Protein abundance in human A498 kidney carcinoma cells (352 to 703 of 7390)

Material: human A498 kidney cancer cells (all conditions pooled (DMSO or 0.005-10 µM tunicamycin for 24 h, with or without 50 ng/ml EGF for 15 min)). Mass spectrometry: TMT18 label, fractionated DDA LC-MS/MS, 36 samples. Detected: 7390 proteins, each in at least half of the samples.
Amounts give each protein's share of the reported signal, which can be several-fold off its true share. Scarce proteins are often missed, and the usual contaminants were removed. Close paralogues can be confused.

LASP1 [Q14847]: 0.05%; EPS8L2 [Q9H6S3]: 0.05%; AP3B1 [O00203]: 0.05%; TCOF1 [Q13428]: 0.05%; SHMT2 [P34897]: 0.05%; PSMD3 [O43242]: 0.05%; OLA1 [Q9NTK5]: 0.049%; RTCB [Q9Y3I0]: 0.049%; TJP1 [Q07157]: 0.049%.
LAP3 [P28838]: 0.049%; SPATS2L [Q9NUQ6]: 0.049%; CBR1 [P16152]: 0.049%; DDX39B [Q13838]: 0.049%; CTNNB1 [P35222]: 0.049%; DYNLL1 [P63167]: 0.049%; HNRNPA3 [P51991]: 0.049%; LIMA1 [Q9UHB6]: 0.049%; SSB [P05455]: 0.049%.
EGFR [P00533]: 0.049%; MPRIP [Q6WCQ1]: 0.048%; VDAC2 [P45880]: 0.048%; NUDC [Q9Y266]: 0.048%; CARS1 [P49589]: 0.048%; CLIC1 [O00299]: 0.048%; PRKCA [P17252]: 0.048%; CUL4B [Q13620]: 0.048%; MYBBP1A [Q9BQG0]: 0.048%.
PHB1 [P35232]: 0.048%; PRKCSH [P14314]: 0.048%; ALDH18A1 [P54886]: 0.048%; LRRFIP1 [Q32MZ4]: 0.048%; EEF1D [P29692]: 0.048%; SMARCA5 [O60264]: 0.048%; TOMM70 [O94826]: 0.048%; RPL13 [P26373]: 0.048%; FUBP1 [Q96AE4]: 0.048%.
ILF2 [Q12905]: 0.048%; THRAP3 [Q9Y2W1]: 0.047%; FHL2 [Q14192]: 0.047%; HDGF [P51858]: 0.047%; ETFA [P13804]: 0.047%; ARHGAP1 [Q07960]: 0.047%; RHOC [P08134]: 0.047%; PARP4 [Q9UKK3]: 0.047%; ACTR3 [P61158]: 0.047%.
MAP7D2 [Q96T17]: 0.047%; ARCN1 [P48444]: 0.047%; PSMA1 [P25786]: 0.047%; SMC3 [Q9UQE7]: 0.046%; FLII [Q13045]: 0.046%; PLXNB2 [O15031]: 0.046%; PDLIM7 [Q9NR12]: 0.046%; EZR [P15311]: 0.046%; ECHS1 [P30084]: 0.046%.
HPCAL1/HPCA [P37235]: 0.046%; GLG1 [Q92896]: 0.046%; CNOT1 [A5YKK6]: 0.045%; HNRNPR [O43390]: 0.045%; GMPS [P49915]: 0.045%; RPS27A [P62979]: 0.045%; TES [Q9UGI8]: 0.045%; PXDN [Q92626]: 0.045%; PRKAR1A [P10644]: 0.045%.
PTGR1 [Q14914]: 0.045%; RPS10/RPS10P5 [P46783]: 0.045%; YBX1 [P67809]: 0.045%; RPL35A [P18077]: 0.045%; RPL17 [P18621]: 0.045%; RPL23A [P62750]: 0.045%; PCNA [P12004]: 0.045%; NUMA1 [Q14980]: 0.045%; RPS14 [P62263]: 0.045%.
CAPZB [P47756]: 0.045%; ABCE1 [P61221]: 0.045%; TNPO1 [Q92973]: 0.045%; EPB41L1 [Q9H4G0]: 0.045%; POR [P16435]: 0.045%; ARPC2 [O15144]: 0.045%; CSDE1 [O75534]: 0.045%; ALDH1L2 [Q3SY69]: 0.045%; S100A10 [P60903]: 0.045%.
PPA1 [Q15181]: 0.045%; SQOR [Q9Y6N5]: 0.044%; CTNND1 [O60716]: 0.044%; RPL7A [P62424]: 0.044%; NAA15 [Q9BXJ9]: 0.044%; ACIN1 [Q9UKV3]: 0.044%; AP3D1 [O14617]: 0.044%; SEC16A [O15027]: 0.044%; RAB3GAP2 [Q9H2M9]: 0.044%.
HADHB [P55084]: 0.044%; CAVIN1 [Q6NZI2]: 0.044%; UQCRC1 [P31930]: 0.044%; PARK7 [Q99497]: 0.044%; ZYX [Q15942]: 0.044%; NIBAN2 [Q96TA1]: 0.044%; PGM1 [P36871]: 0.044%; NSUN2 [Q08J23]: 0.044%; DLD [P09622]: 0.044%.
TRIM25 [Q14258]: 0.044%; CD44 [P16070]: 0.043%; NUP214 [P35658]: 0.043%; SF3A1 [Q15459]: 0.043%; HNRNPUL1 [Q9BUJ2]: 0.043%; CDC37 [Q16543]: 0.043%; DPYSL2 [Q16555]: 0.043%; CS [O75390]: 0.043%; RDX [P35241]: 0.043%.
S100A11 [P31949]: 0.043%; EIF2S2 [P20042]: 0.043%; PSMD11 [O00231]: 0.043%; CALM3/CALM2/CALM1 [P0DP25]: 0.043%; NANS [Q9NR45]: 0.043%; ALDH1B1 [P30837]: 0.042%; ENAH [Q8N8S7]: 0.042%; VAT1 [Q99536]: 0.042%; GSS [P48637]: 0.042%.
RAN [P62826]: 0.042%; ACACA [Q13085]: 0.042%; SUCLG2 [Q96I99]: 0.042%; ATIC [P31939]: 0.042%; SEPTIN7 [Q16181]: 0.042%; SRRM2 [Q9UQ35]: 0.042%; CRYZ [Q08257]: 0.042%; HNRNPUL2 [Q1KMD3]: 0.042%; PPP1R12A [O14974]: 0.042%.
FAM114A1 [Q8IWE2]: 0.042%; NUP205 [Q92621]: 0.042%; CLTA [P09496]: 0.042%; PAPSS2 [O95340]: 0.042%; HSPA4L [O95757]: 0.042%; MCM3 [P25205]: 0.042%; BAG3 [O95817]: 0.042%; QARS1 [P47897]: 0.042%; TOP2B [Q02880]: 0.042%.
DBNL [Q9UJU6]: 0.041%; HNRNPAB [Q99729]: 0.041%; LRPAP1 [P30533]: 0.041%; EIF2S1 [P05198]: 0.041%; AMPD2 [Q01433]: 0.041%; DIAPH1 [O60610]: 0.041%; NEFL [P07196]: 0.041%; SMC2 [O95347]: 0.041%; RPL8 [P62917]: 0.041%.
ICAM1 [P05362]: 0.041%; RPL24 [P83731]: 0.041%; PRPF6 [O94906]: 0.041%; RPL13A [P40429]: 0.041%; APOL2 [Q9BQE5]: 0.041%; CLIC4 [Q9Y696]: 0.041%; PML [P29590]: 0.041%; STAT1 [P42224]: 0.04%; NSF [P46459]: 0.04%.
ESYT1 [Q9BSJ8]: 0.04%; AP1G1 [O43747]: 0.04%; CNN2 [Q99439]: 0.04%; PSMC1 [P62191]: 0.04%; IPO7 [O95373]: 0.04%; SRRT [Q9BXP5]: 0.04%; IMPDH2 [P12268]: 0.04%; VPS35 [Q96QK1]: 0.04%; RPL32 [P62910]: 0.04%.
CHD4 [Q14839]: 0.04%; DHX15 [O43143]: 0.04%; GSN [P06396]: 0.04%; RPS9 [P46781]: 0.04%; UBAP2L [Q14157]: 0.04%; PFKL [P17858]: 0.04%; CCAR2 [Q8N163]: 0.039%; CAPRIN1 [Q14444]: 0.039%; RAD50 [Q92878]: 0.039%.
HKDC1 [Q2TB90]: 0.039%; MTREX [P42285]: 0.039%; HCFC1 [P51610]: 0.039%; RNH1 [P13489]: 0.039%; DDX46 [Q7L014]: 0.039%; SMARCC2 [Q8TAQ2]: 0.039%; VASP [P50552]: 0.039%; MTDH [Q86UE4]: 0.039%; ITPR3 [Q14573]: 0.039%.
ALCAM [Q13740]: 0.039%; RPS12 [P25398]: 0.039%; GSTO1 [P78417]: 0.039%; SET [Q01105]: 0.039%; USP9X [Q93008]: 0.039%; HEXB [P07686]: 0.039%; G3BP2 [Q9UN86]: 0.039%; GSTM3 [P21266]: 0.039%; FXR1 [P51114]: 0.038%.
MDH1 [P40925]: 0.038%; MCM4 [P33991]: 0.038%; CPNE3 [O75131]: 0.038%; NIBAN1 [Q9BZQ8]: 0.038%; RPS17 [P08708]: 0.038%; CACYBP [Q9HB71]: 0.038%; SUPT16H [Q9Y5B9]: 0.038%; PSMC3 [P17980]: 0.038%; GLUD1 [P00367]: 0.038%.
ARFGEF1 [Q9Y6D6]: 0.038%; TXNDC5 [Q8NBS9]: 0.038%; PDXDC1 [Q6P996]: 0.038%; ATXN2L [Q8WWM7]: 0.038%; IKBIP [Q70UQ0]: 0.038%; SAFB [Q15424]: 0.038%; LONP1 [P36776]: 0.038%; EPS15L1 [Q9UBC2]: 0.038%; CPD [O75976]: 0.037%.
MAP1A [P78559]: 0.037%; RTN4 [Q9NQC3]: 0.037%; CDC42BPB [Q9Y5S2]: 0.037%; LOXL2 [Q9Y4K0]: 0.037%; RPSA/RPSA2 [P08865]: 0.037%; EIF2S3/EIF2S3B [P41091]: 0.037%; AIFM1 [O95831]: 0.037%; RPS13 [P62277]: 0.037%; DSP [P15924]: 0.037%.
P4HA2 [O15460]: 0.037%; PSMC2 [P35998]: 0.037%; TCERG1 [O14776]: 0.037%; SNRNP70 [P08621]: 0.037%; RBM14 [Q96PK6]: 0.037%; CYB5R3 [P00387]: 0.037%; PDCD11 [Q14690]: 0.037%; ZC3HAV1 [Q7Z2W4]: 0.037%; EFHD2 [Q96C19]: 0.036%.
LARP1 [Q6PKG0]: 0.036%; ETFB [P38117]: 0.036%; MSH6 [P52701]: 0.036%; SMC4 [Q9NTJ3]: 0.036%; ACSL1 [P33121]: 0.036%; SRI [P30626]: 0.036%; USP14 [P54578]: 0.036%; P4HA1 [P13674]: 0.036%; MCM5 [P33992]: 0.036%.
RPS11 [P62280]: 0.036%; TOP1 [P11387]: 0.036%; SRP68 [Q9UHB9]: 0.036%; GSPT1 [P15170]: 0.036%; MCM6 [Q14566]: 0.036%; MYO1B [O43795]: 0.036%; ACTR2 [P61160]: 0.036%; NUP98 [P52948]: 0.036%; ANXA11 [P50995]: 0.036%.
SWAP70 [Q9UH65]: 0.036%; SULT1A1/SULT1A2 [P50225]: 0.036%; TMPO [P42166]: 0.035%; CLASP1 [Q7Z460]: 0.035%; STRAP [Q9Y3F4]: 0.035%; NDUFS1 [P28331]: 0.035%; USP7 [Q93009]: 0.035%; HARS1 [P12081]: 0.035%; NEFM [P07197]: 0.035%.
UBTF [P17480]: 0.035%; SVIL [O95425]: 0.035%; BLVRB [P30043]: 0.035%; AP2M1 [Q96CW1]: 0.035%; AKR1A1 [P14550]: 0.035%; DCTN2 [Q13561]: 0.035%; PAFAH1B1 [P43034]: 0.035%; ERP44 [Q9BS26]: 0.035%; GCC2 [Q8IWJ2]: 0.035%.
SEC23A [Q15436]: 0.035%; DDX19A [Q9NUU7]: 0.035%; TRIO [O75962]: 0.035%; PDS5A [Q29RF7]: 0.035%; RUVBL1 [Q9Y265]: 0.035%; PSMC4 [P43686]: 0.035%; CNP [P09543]: 0.034%; DDX21 [Q9NR30]: 0.034%; RAB3GAP1 [Q15042]: 0.034%.
GBF1 [Q92538]: 0.034%; AIMP1 [Q12904]: 0.034%; ATL3 [Q6DD88]: 0.034%; PTGES3 [Q15185]: 0.034%; SRSF1 [Q07955]: 0.034%; SYNPO [Q8N3V7]: 0.034%; COLGALT1 [Q8NBJ5]: 0.034%; ERO1A [Q96HE7]: 0.034%; PACSIN2 [Q9UNF0]: 0.034%.
LMAN1 [P49257]: 0.034%; TRAP1 [Q12931]: 0.034%; UPF1 [Q92900]: 0.034%; MYLK [Q15746]: 0.034%; LMO7 [Q8WWI1]: 0.034%; DNAJA1 [P31689]: 0.034%; MYDGF [Q969H8]: 0.034%; RPL10 [P27635]: 0.034%; RPLP2 [P05387]: 0.034%.
SPECC1 [Q5M775]: 0.034%; BCAP31 [P51572]: 0.034%; SRP72 [O76094]: 0.034%; RPS19 [P39019]: 0.034%; DBN1 [Q16643]: 0.034%; PNN [Q9H307]: 0.034%; TPD52L2 [O43399]: 0.033%; PITRM1 [Q5JRX3]: 0.033%; PRDX3 [P30048]: 0.033%.
PRDX2 [P32119]: 0.033%; XRN2 [Q9H0D6]: 0.033%; CRYBG1 [Q9Y4K1]: 0.033%; TMOD3 [Q9NYL9]: 0.033%; CUL1 [Q13616]: 0.033%; PLOD1 [Q02809]: 0.033%; PRDX5 [P30044]: 0.033%; MARCKS [P29966]: 0.033%; PSMC5 [P62195]: 0.033%.
PPM1G [O15355]: 0.033%; LTA4H [P09960]: 0.033%; COTL1 [Q14019]: 0.033%; VAPA [Q9P0L0]: 0.033%; TNS3 [Q68CZ2]: 0.033%; POP1 [Q99575]: 0.033%; HTATSF1 [O43719]: 0.033%; GSTK1 [Q9Y2Q3]: 0.033%; FKBP10 [Q96AY3]: 0.033%.
DNAJB1 [P25685]: 0.033%; RSL1D1 [O76021]: 0.033%; PSMB7 [Q99436]: 0.032%; CEP170 [Q5SW79]: 0.032%; FDXR [P22570]: 0.032%; EPB41L3 [Q9Y2J2]: 0.032%; CAV1 [Q03135]: 0.032%; CTSB [P07858]: 0.032%; DDX42 [Q86XP3]: 0.032%.
EIF3L [Q9Y262]: 0.032%; CAPNS1 [P04632]: 0.032%; FUBP3 [Q96I24]: 0.032%; PFAS [O15067]: 0.032%; MCM7 [P33993]: 0.032%; HNRNPF [P52597]: 0.032%; RPL27A [P46776]: 0.032%; SRSF4 [Q08170]: 0.032%; GPD2 [P43304]: 0.032%.
ACAT1 [P24752]: 0.032%; RPS16 [P62249]: 0.032%; ATP6V1A [P38606]: 0.032%; TAF15 [Q92804]: 0.032%; PSMA5 [P28066]: 0.032%; LGALS3BP [Q08380]: 0.032%; PAICS [P22234]: 0.032%; ALDH7A1 [P49419]: 0.032%; NUCB2 [P80303]: 0.032%.
EIF3I [Q13347]: 0.032%; PSMA3 [P25788]: 0.032%; G3BP1 [Q13283]: 0.032%; UQCRC2 [P22695]: 0.032%; P3H1 [Q32P28]: 0.032%; GRHPR [Q9UBQ7]: 0.032%; LRBA [P50851]: 0.032%; CRIP2 [P52943]: 0.031%; FUS [P35637]: 0.031%.
HNRNPDL [O14979]: 0.031%.